== TST – Sulfurtransferase in Equus caballus ==

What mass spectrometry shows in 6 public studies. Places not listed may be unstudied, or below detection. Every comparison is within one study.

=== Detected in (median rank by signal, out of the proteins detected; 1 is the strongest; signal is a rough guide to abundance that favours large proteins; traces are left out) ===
* right ventricle	#620 of 4600 (1 study)
* right atrium	#620 of 3900 (2 studies, 550 to 700)
* left atrium	#560 of 3100 (3 studies, 460 to 790)
* left ventricle	#620 of 3600 (2 studies, 520 to 720)
* superficial digital flexor tendon	#740 of 4600 (1 study)
* deep digital flexor tendon	#760 of 3900 (1 study)
* common digital extensor tendon	#880 of 3800 (1 study)
* articular cartilage	#1100 of 3000 (1 study)
* endometrium	#1200 of 2000 (1 study)